**Danio rerio Pumilio homolog 3 (pum3)**

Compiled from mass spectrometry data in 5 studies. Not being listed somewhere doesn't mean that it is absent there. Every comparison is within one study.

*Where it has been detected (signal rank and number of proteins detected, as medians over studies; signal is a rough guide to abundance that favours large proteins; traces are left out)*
- liver — #1500 of 5200 (1 study)
- larval trunk — #1500 of 5700 (1 study)
- PAC2 cells — #2200 of 6400 (1 study)
- embryo — #2600 of 7700 (1 study)
- larva — #2700 of 6000 (1 study)